## At1g61100 Disease resistance protein (TIR class) in Arabidopsis thaliana

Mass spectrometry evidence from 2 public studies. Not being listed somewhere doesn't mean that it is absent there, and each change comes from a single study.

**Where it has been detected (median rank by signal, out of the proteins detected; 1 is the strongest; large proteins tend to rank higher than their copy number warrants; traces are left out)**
whole plant | rank 3400 of 10000 (1 study)

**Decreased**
whole seedlings of Arabidopsis thaliana Col-0 grown 3 days in the dark | 24 h white light vs 0 h (etiolated) | 2x (n=3)
whole seedlings of Arabidopsis thaliana Col-0 grown 3 days in the dark | 48 h white light vs 0 h (etiolated) | 3.5x (n=3)
whole seedlings of Arabidopsis thaliana Col-0 grown 3 days in the dark | 72 h white light vs 0 h (etiolated) | 3.6x (n=3)
whole seedlings of Arabidopsis thaliana Col-0 grown 3 days in the dark | 96 h white light vs 0 h (etiolated) | 4.2x (n=3)